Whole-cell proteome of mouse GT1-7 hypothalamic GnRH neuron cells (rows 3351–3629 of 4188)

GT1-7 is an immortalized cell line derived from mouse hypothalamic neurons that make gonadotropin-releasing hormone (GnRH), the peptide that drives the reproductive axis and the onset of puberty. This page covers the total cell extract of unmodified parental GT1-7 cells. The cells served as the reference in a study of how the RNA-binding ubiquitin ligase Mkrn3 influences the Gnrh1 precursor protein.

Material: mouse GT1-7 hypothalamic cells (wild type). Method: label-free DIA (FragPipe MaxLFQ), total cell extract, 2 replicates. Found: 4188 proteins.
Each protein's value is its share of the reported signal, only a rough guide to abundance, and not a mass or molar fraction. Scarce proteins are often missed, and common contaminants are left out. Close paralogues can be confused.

rank,symbol,protein id,protein,share (ppm)
3351,Ccdc91,Q9D8L5,Coiled-coil domain-containing protein 91,19
3352,Mtmr10,Q7TPM9,Myotubularin-related protein 10,19
3353,Cnep1r1,Q3UJ81,Nuclear envelope phosphatase-regulatory subunit 1,19
3354,Dmap1,Q9JI44,DNA methyltransferase 1-associated protein 1,19
3355,Dgke,Q9R1C6,Diacylglycerol kinase epsilon,19
3356,Ubr5,Q80TP3,E3 ubiquitin-protein ligase UBR5,19
3357,Tmem176b,Q9R1Q6,Transmembrane protein 176B,19
3358,Ppp1r7,Q3UM45,Protein phosphatase 1 regulatory subunit 7,19
3359,Atrn,Q9WU60,Attractin,19
3360,Oxsr1,Q6P9R2,Serine/threonine-protein kinase OSR1,19
3361,Chlsn,Q9CXL3,Cholesin,19
3362,Thap11,Q9JJD0,THAP domain-containing protein 11,19
3363,Ptpn2,Q06180,Tyrosine-protein phosphatase non-receptor type 2,19
3364,Tmem201,A2A8U2,Transmembrane protein 201,19
3365,Prepl,Q8C167,Prolyl endopeptidase-like,19
3366,Mars2,Q499X9,"Methionine--tRNA ligase, mitochondrial",19
3367,Hsd17b11,Q9EQ06,Estradiol 17-beta-dehydrogenase 11,19
3368,Med24,Q99K74,Mediator of RNA polymerase II transcription subunit 24,19
3369,Nde1,Q9CZA6,Nuclear distribution protein nudE homolog 1,19
3370,Mrpl54,Q9CPW3,Large ribosomal subunit protein mL54,19
3371,Entpd5,Q9WUZ9,Ectonucleoside triphosphate diphosphohydrolase 5,19
3372,Maco1,Q7TQE6,Macoilin,19
3373,Mrps25,Q9D125,Small ribosomal subunit protein mS25,19
3374,Atp9a,O70228,Probable phospholipid-transporting ATPase IIA,19
3375,Auh,Q9JLZ3,"Methylglutaconyl-CoA hydratase, mitochondrial",19
3376,Apip,Q9WVQ5,Methylthioribulose-1-phosphate dehydratase,19
3377,Ss18,Q62280,Protein SSXT,19
3378,Pptc7,Q6NVE9,Protein phosphatase PTC7 homolog,19
3379,Zbtb7a,O88939,Zinc finger and BTB domain-containing protein 7A,18
3380,Pih1d1,Q9CQJ2,PIH1 domain-containing protein 1,18
3381,Gins3,Q9CY94,DNA replication complex GINS protein PSF3,18
3382,Tubgcp2,Q921G8,Gamma-tubulin complex component 2,18
3383,Agfg2,Q80WC7,Arf-GAP domain and FG repeat-containing protein 2,18
3384,Srbd1,Q497V5,S1 RNA-binding domain-containing protein 1,18
3385,Leng8,Q8CBY3,Leukocyte receptor cluster member 8 homolog,18
3386,Ndufaf1,Q9CWX2,"Complex I intermediate-associated protein 30, mitochondrial",18
3387,Rpia,P47968,Ribose-5-phosphate isomerase,18
3388,Phax,Q9JJT9,Phosphorylated adapter RNA export protein,18
3389,Ppp2cb,P62715,Serine/threonine-protein phosphatase 2A catalytic subunit beta isoform,18
3390,Nudt2,P56380,Bis(5'-nucleosyl)-tetraphosphatase [asymmetrical],18
3391,Eif4ebp1,Q60876,Eukaryotic translation initiation factor 4E-binding protein 1,18
3392,Bmper,Q8CJ69,BMP-binding endothelial regulator protein,18
3393,Nagk,Q9QZ08,N-acetyl-D-glucosamine kinase,18
3394,Sidt2,Q8CIF6,SID1 transmembrane family member 2,18
3395,Pxylp1,Q8BHA9,2-phosphoxylose phosphatase 1,18
3396,Cenpa,O35216,Histone H3-like centromeric protein A,18
3397,Taco1,Q8K0Z7,Translational activator of cytochrome c oxidase 1,18
3398,Arhgef1,Q61210,Rho guanine nucleotide exchange factor 1,18
3399,Vasp,P70460,Vasodilator-stimulated phosphoprotein,18
3400,Coq7,P97478,"NADPH-dependent 3-demethoxyubiquinone 3-hydroxylase, mitochondrial",18
3401,Hdac3,O88895,Histone deacetylase 3,18
3402,Ints6,Q6PCM2,Integrator complex subunit 6,18
3403,Ptpn23,Q6PB44,Tyrosine-protein phosphatase non-receptor type 23,18
3404,Vps33a,Q9D2N9,Vacuolar protein sorting-associated protein 33A,18
3405,Cul2,Q9D4H8,Cullin-2,18
3406,Clcn5,Q9WVD4,H(+)/Cl(-) exchange transporter 5,18
3407,Pkp2,Q9CQ73,Plakophilin-2,18
3408,Msh3,P13705,DNA mismatch repair protein Msh3,18
3409,Vps11,Q91W86,Vacuolar protein sorting-associated protein 11 homolog,18
3410,Aldoc,P05063,Fructose-bisphosphate aldolase C,18
3411,Ddx49,Q4FZF3,Probable ATP-dependent RNA helicase DDX49,18
3412,Gls2,Q571F8,"Glutaminase liver isoform, mitochondrial",18
3413,Dlgap4,B1AZP2,Disks large-associated protein 4,18
3414,Rpusd3,Q14AI6,Mitochondrial mRNA pseudouridine synthase Rpusd3,18
3415,Ube2z,Q3UE37,Ubiquitin-conjugating enzyme E2 Z,18
3416,Gigyf2,Q6Y7W8,GRB10-interacting GYF protein 2,18
3417,Med4,Q9CQA5,Mediator of RNA polymerase II transcription subunit 4,18
3418,Ube2c,Q9D1C1,Ubiquitin-conjugating enzyme E2 C,18
3419,Hacl1,Q9QXE0,2-hydroxyacyl-CoA lyase 1,18
3420,Cryzl1,Q921W4,Quinone oxidoreductase-like protein 1,18
3421,Mipep,A6H611,Mitochondrial intermediate peptidase,17
3422,Nr3c1,P06537,Glucocorticoid receptor,17
3423,Haus7,Q8BKT8,HAUS augmin-like complex subunit 7,17
3424,Gxylt1,Q3UHH8,Glucoside xylosyltransferase 1,17
3425,Ak4,Q9WUR9,"Adenylate kinase 4, mitochondrial",17
3426,Septin10,Q8C650,Septin-10,17
3427,Abhd5,Q9DBL9,1-acylglycerol-3-phosphate O-acyltransferase ABHD5,17
3428,Pgs1,Q8BHF7,"CDP-diacylglycerol--glycerol-3-phosphate 3-phosphatidyltransferase, mitochondrial",17
3429,Rcc1l,Q9CYF5,RCC1-like G exchanging factor-like protein,17
3430,Hs1bp3,Q3TC93,HCLS1-binding protein 3,17
3431,Diaph3,Q9Z207,Protein diaphanous homolog 3,17
3432,Golga4,Q91VW5,Golgin subfamily A member 4,17
3433,Pex6,Q99LC9,Peroxisomal ATPase PEX6,17
3434,Eef1e1,Q9D1M4,Eukaryotic translation elongation factor 1 epsilon-1,17
3435,Hcfc2,Q9D968,Host cell factor 2,17
3436,Numb,Q9QZS3,Protein numb homolog,17
3437,Apbb2,Q9DBR4,Amyloid beta precursor protein binding family B member 2,17
3438,Gpat4,Q8K2C8,Glycerol-3-phosphate acyltransferase 4,17
3439,Qrsl1,Q9CZN8,"Glutamyl-tRNA(Gln) amidotransferase subunit A, mitochondrial",17
3440,Capn1,O35350,Calpain-1 catalytic subunit,17
3441,Tbc1d17,Q8BYH7,TBC1 domain family member 17,17
3442,Gapvd1,Q6PAR5,GTPase-activating protein and VPS9 domain-containing protein 1,17
3443,Ttc9c,Q810A3,Tetratricopeptide repeat protein 9C,17
3444,B4galt5,Q9JMK0,"Beta-1,4-galactosyltransferase 5",17
3445,Gfus,P23591,GDP-L-fucose synthase,17
3446,Washc1,Q8VDD8,WASH complex subunit 1,17
3447,Eif2ak3,Q9Z2B5,Eukaryotic translation initiation factor 2-alpha kinase 3,17
3448,Cth,Q8VCN5,Cystathionine gamma-lyase,17
3449,Irf2bp1,Q8R3Y8,Interferon regulatory factor 2-binding protein 1,17
3450,Tspan14,Q8QZY6,Tetraspanin-14,17
3451,Glmn,Q8BZM1,Glomulin,16
3452,Csnk1d,Q9DC28,Casein kinase I isoform delta,16
3453,Cers1,P27545,Ceramide synthase 1,16
3454,Smpd1,Q04519,Sphingomyelin phosphodiesterase,16
3455,Atraid,Q6PGD0,All-trans retinoic acid-induced differentiation factor,16
3456,Mad2l1,Q9Z1B5,Mitotic spindle assembly checkpoint protein MAD2A,16
3457,Ndrg3,Q9QYF9,Protein NDRG3,16
3458,Slc5a6,Q5U4D8,Sodium-dependent multivitamin transporter,16
3459,Snf8,Q9CZ28,Vacuolar-sorting protein SNF8,16
3460,Spag9,Q58A65,C-Jun-amino-terminal kinase-interacting protein 4,16
3461,Map4k4,P97820,Mitogen-activated protein kinase kinase kinase kinase 4,16
3462,Rasa3,Q60790,Ras GTPase-activating protein 3,16
3463,Fam76a,Q922G2,Protein FAM76A,16
3464,F8a1,Q00558,40-kDa huntingtin-associated protein,16
3465,Tprkb,Q8QZZ7,EKC/KEOPS complex subunit Tprkb,16
3466,Phc2,Q9QWH1,Polyhomeotic-like protein 2,16
3467,Spout1,Q3UHX9,28S rRNA (uridine-N(3))-methyltransferase,16
3468,Gsk3a,Q2NL51,Glycogen synthase kinase-3 alpha,16
3469,Q6PIU9,Q6PIU9,Uncharacterized protein FLJ45252 homolog,16
3470,Lman2l,P59481,VIP36-like protein,16
3471,Ring1,O35730,E3 ubiquitin-protein ligase RING1,16
3472,Tubgcp3,P58854,Gamma-tubulin complex component 3,16
3473,Mboat7,Q8CHK3,Membrane-bound acylglycerophosphatidylinositol O-acyltransferase MBOAT7,16
3474,Q9D7E4,Q9D7E4,UPF0449 protein C19orf25 homolog,16
3475,Ssna1,Q9JJ94,Microtubule nucleation factor SSNA1,16
3476,Asf1b,Q9DAP7,Histone chaperone ASF1B,16
3477,Cnp,P16330,"2',3'-cyclic-nucleotide 3'-phosphodiesterase",16
3478,Aurka,P97477,Aurora kinase A,16
3479,Srd5a3,Q9WUP4,Polyprenal reductase,16
3480,Ptprg,Q05909,Receptor-type tyrosine-protein phosphatase gamma,16
3481,Kif18b,Q6PFD6,Kinesin-like protein KIF18B,16
3482,Unc45a,Q99KD5,Protein unc-45 homolog A,16
3483,Sugp1,Q8CH02,SURP and G-patch domain-containing protein 1,16
3484,Smc5,Q8CG46,Structural maintenance of chromosomes protein 5,16
3485,Atxn10,P28658,Ataxin-10,16
3486,Aak1,Q3UHJ0,AP2-associated protein kinase 1,16
3487,Fto,Q8BGW1,Alpha-ketoglutarate-dependent dioxygenase FTO,16
3488,Fam120c,Q8C3F2,Constitutive coactivator of PPAR-gamma-like protein 2,16
3489,Ccdc80,Q8R2G6,Coiled-coil domain-containing protein 80,16
3490,Dynlt1,P51807,Dynein light chain Tctex-type 1,16
3491,Utp3,Q9JI13,Something about silencing protein 10,16
3492,Rab3gap1,Q80UJ7,Rab3 GTPase-activating protein catalytic subunit,16
3493,Pon2,Q62086,Serum paraoxonase/arylesterase 2,16
3494,Ppp1r14b,Q62084,Protein phosphatase 1 regulatory subunit 14B,16
3495,Ly6c1,P0CW02,Lymphocyte antigen 6C1,16
3496,Cdc26,Q99JP4,Anaphase-promoting complex subunit CDC26,16
3497,Sap30bp,Q02614,SAP30-binding protein,16
3498,Topbp1,Q6ZQF0,DNA topoisomerase 2-binding protein 1,16
3499,Nkrf,Q8BY02,NF-kappa-B-repressing factor,16
3500,Herpud2,Q9JJC9,Homocysteine-responsive endoplasmic reticulum-resident ubiquitin-like domain member 2 protein,16
3501,Ipo8,Q7TMY7,Importin-8,16
3502,Nudcd2,Q9CQ48,NudC domain-containing protein 2,15
3503,Numbl,O08919,Numb-like protein,15
3504,Inhca,Q9DBD0,Inhibitor of carbonic anhydrase,15
3505,Gtf2f2,Q8R0A0,General transcription factor IIF subunit 2,15
3506,Cep170,Q6A065,Centrosomal protein of 170 kDa,15
3507,Stard5,Q9EPQ7,StAR-related lipid transfer protein 5,15
3508,Stau1,Q9Z108,Double-stranded RNA-binding protein Staufen homolog 1,15
3509,Bag1,Q60739,BAG family molecular chaperone regulator 1,15
3510,Aarsd1,Q3THG9,Alanyl-tRNA editing protein Aarsd1,15
3511,Cit,P49025,Citron Rho-interacting kinase,15
3512,Itga1,Q3V3R4,Integrin alpha-1,15
3513,Orc2,Q60862,Origin recognition complex subunit 2,15
3514,Tacc3,Q9JJ11,Transforming acidic coiled-coil-containing protein 3,15
3515,Med22,Q62276,Mediator of RNA polymerase II transcription subunit 22,15
3516,Rnpep,Q8VCT3,Aminopeptidase B,15
3517,Magi3,Q9EQJ9,"Membrane-associated guanylate kinase, WW and PDZ domain-containing protein 3",15
3518,Lzic,Q8K3C3,Protein LZIC,15
3519,Srpk1,O70551,SRSF protein kinase 1,15
3520,Ankrd17,Q99NH0,Ankyrin repeat domain-containing protein 17,15
3521,Spryd4,Q91WK1,SPRY domain-containing protein 4,15
3522,Med17,Q8VCD5,Mediator of RNA polymerase II transcription subunit 17,15
3523,Acyp1,P56376,Acylphosphatase-1,15
3524,Q9CRC3,Q9CRC3,UPF0235 protein C15orf40 homolog,15
3525,Ano8,Q6PB70,Anoctamin-8,15
3526,Sco1,Q5SUC9,"Protein SCO1 homolog, mitochondrial",15
3527,Chmp3,Q9CQ10,Charged multivesicular body protein 3,15
3528,Arf1,P84078,ADP-ribosylation factor 1,15
3529,Pals2,Q9JLB0,Protein PALS2,15
3530,Rmdn1,Q9DCV4,Regulator of microtubule dynamics protein 1,15
3531,Pid1,Q3UBG2,"PTB-containing, cubilin and LRP1-interacting protein",15
3532,Dbr1,Q923B1,Lariat debranching enzyme,15
3533,Ints11,Q9CWS4,Integrator complex subunit 11,15
3534,Ecm1,Q61508,Extracellular matrix protein 1,15
3535,Pcm1,Q9R0L6,Pericentriolar material 1 protein,15
3536,Cdk9,Q99J95,Cyclin-dependent kinase 9,15
3537,Paip1,Q8VE62,Polyadenylate-binding protein-interacting protein 1,15
3538,Ccz1,Q8C1Y8,Vacuolar fusion protein CCZ1 homolog,15
3539,Wasf1,Q8R5H6,Actin-binding protein WASF1,15
3540,Shc1,P98083,SHC-transforming protein 1,14
3541,Ppm1e,Q80TL0,Protein phosphatase 1E,14
3542,Dtd1,Q9DD18,D-aminoacyl-tRNA deacylase 1,14
3543,Rnf5,O35445,E3 ubiquitin-protein ligase RNF5,14
3544,Wbp2,P97765,WW domain-binding protein 2,14
3545,Ldb1,P70662,LIM domain-binding protein 1,14
3546,Rpf1,Q7TND5,Ribosome production factor 1,14
3547,Stambp,Q9CQ26,STAM-binding protein,14
3548,Fam32a,Q9CR80,Protein FAM32A,14
3549,Fhl3,Q9R059,Four and a half LIM domains protein 3,14
3550,Commd9,Q8K2Q0,COMM domain-containing protein 9,14
3551,Tbc1d23,Q8K0F1,TBC1 domain family member 23,14
3552,Bacc1,Q9DCT6,BPTF-associated chromatin complex component 1,14
3553,Virma,A2AIV2,Protein virilizer homolog,14
3554,Vps25,Q9CQ80,Vacuolar protein-sorting-associated protein 25,14
3555,Med6,Q921D4,Mediator of RNA polymerase II transcription subunit 6,14
3556,Znf593,Q9DB42,Zinc finger protein 593,14
3557,Grm1,P97772,Metabotropic glutamate receptor 1,14
3558,Tjap1,Q9DCD5,Tight junction-associated protein 1,14
3559,Ptcd1,Q8C2E4,"Pentatricopeptide repeat-containing protein 1, mitochondrial",14
3560,Cog7,Q3UM29,Conserved oligomeric Golgi complex subunit 7,14
3561,Tmem59,Q9QY73,Transmembrane protein 59,14
3562,Ilkap,Q8R0F6,Integrin-linked kinase-associated serine/threonine phosphatase 2C,14
3563,Pmf1,Q9CPV5,Polyamine-modulated factor 1,14
3564,Inip,Q3TXT3,SOSS complex subunit C,14
3565,Strbp,Q91WM1,Spermatid perinuclear RNA-binding protein,14
3566,Jagn1,Q5XKN4,Protein jagunal homolog 1,14
3567,Cercam,A3KGW5,Inactive glycosyltransferase 25 family member 3,14
3568,Arpc1a,Q9R0Q6,Actin-related protein 2/3 complex subunit 1A,14
3569,Dmac2l,Q9CRA7,"ATP synthase subunit s, mitochondrial",13
3570,Anapc5,Q8BTZ4,Anaphase-promoting complex subunit 5,13
3571,Stard3,Q61542,StAR-related lipid transfer protein 3,13
3572,Atg2a,Q6P4T0,Autophagy-related protein 2 homolog A,13
3573,Ddx51,Q6P9R1,ATP-dependent RNA helicase DDX51,13
3574,Lyplal1,Q3UFF7,Lysophospholipase-like protein 1,13
3575,Cert1,Q9EQG9,Ceramide transfer protein,13
3576,Dyrk1a,Q61214,Dual specificity tyrosine-phosphorylation-regulated kinase 1A,13
3577,Mrpl35,Q9CQL6,Large ribosomal subunit protein bL35m,13
3578,Aco1,P28271,Cytoplasmic aconitate hydratase,13
3579,Med31,Q9CXU1,Mediator of RNA polymerase II transcription subunit 31,13
3580,Bnip2,O54940,BCL2/adenovirus E1B 19 kDa protein-interacting protein 2,13
3581,Pak1,O88643,Serine/threonine-protein kinase PAK 1,13
3582,Gtf2e2,Q9D902,General transcription factor IIE subunit 2,13
3583,Ep400,Q8CHI8,E1A-binding protein p400,13
3584,Pdcd2,P46718,Programmed cell death protein 2,13
3585,Nudt19,P11930,Acyl-coenzyme A diphosphatase NUDT19,13
3586,Polr2d,Q9D7M8,DNA-directed RNA polymerase II subunit RPB4,13
3587,Kmt2a,P55200,Histone-lysine N-methyltransferase 2A,13
3588,Pxdn,Q3UQ28,Peroxidasin homolog,13
3589,Exoc8,Q6PGF7,Exocyst complex component 8,13
3590,Slc9a6,A1L3P4,Sodium/hydrogen exchanger 6,13
3591,Med11,Q9D8C6,Mediator of RNA polymerase II transcription subunit 11,13
3592,Naa35,Q6PHQ8,"N-alpha-acetyltransferase 35, NatC auxiliary subunit",13
3593,Tfb1m,Q8JZM0,"Dimethyladenosine transferase 1, mitochondrial",13
3594,Tnpo3,Q6P2B1,Transportin-3,13
3595,Ublcp1,Q8BGR9,Ubiquitin-like domain-containing CTD phosphatase 1,13
3596,Med14,A2ABV5,Mediator of RNA polymerase II transcription subunit 14,13
3597,Arih1,Q9Z1K5,E3 ubiquitin-protein ligase ARIH1,13
3598,Hspa2,P17156,Heat shock-related 70 kDa protein 2,13
3599,Ubl7,Q91W67,Ubiquitin-like protein 7,13
3600,Sbf1,Q6ZPE2,Myotubularin-related protein 5,13
3601,Ppp1r21,Q3TDD9,Protein phosphatase 1 regulatory subunit 21,13
3602,Wdr6,Q99ME2,tRNA (34-2'-O)-methyltransferase regulator WDR6,13
3603,Crmp1,P97427,Dihydropyrimidinase-related protein 1,13
3604,Yeats2,Q3TUF7,YEATS domain-containing protein 2,13
3605,Mef2d,Q63943,Myocyte-specific enhancer factor 2D,13
3606,Tdrkh,Q80VL1,Tudor and KH domain-containing protein,13
3607,Wac,Q924H7,WW domain-containing adapter protein with coiled-coil,13
3608,Pdpk1,Q9Z2A0,3-phosphoinositide-dependent protein kinase 1,13
3609,Sigmar1,O55242,Sigma non-opioid intracellular receptor 1,13
3610,Baz1a,O88379,Bromodomain adjacent to zinc finger domain protein 1A,13
3611,Mat2b,Q99LB6,Methionine adenosyltransferase 2 subunit beta,13
3612,Ints7,Q7TQK1,Integrator complex subunit 7,13
3613,Tubb3,Q9ERD7,Tubulin beta-3 chain,13
3614,Bri3,P28662,Membrane protein BRI3,13
3615,Med29,Q9DB91,Mediator of RNA polymerase II transcription subunit 29,13
3616,Pltp,P55065,Phospholipid transfer protein,12
3617,Slc30a5,Q8R4H9,Proton-coupled zinc antiporter SLC30A5,12
3618,Nol7,Q9D7Z3,U3 small nucleolar RNA-associated protein NOL7,12
3619,Stn1,Q8K2X3,CST complex subunit STN1,12
3620,Washc4,Q3UMB9,WASH complex subunit 4,12
3621,Mbd1,Q9Z2E2,Methyl-CpG-binding domain protein 1,12
3622,Aup1,P70295,Lipid droplet-regulating VLDL assembly factor AUP1,12
3623,Arglu1,Q3UL36,Arginine and glutamate-rich protein 1,12
3624,Rnaseh2c,Q9CQ18,Ribonuclease H2 subunit C,12
3625,Prpf39,Q8K2Z2,Pre-mRNA-processing factor 39,12
3626,Mob1b,Q8BPB0,MOB kinase activator 1B,12
3627,Nosip,Q9D6T0,Nitric oxide synthase-interacting protein,12
3628,Swap70,Q6A028,Switch-associated protein 70,12
3629,Abcb8,Q9CXJ4,Mitochondrial potassium channel ATP-binding subunit,12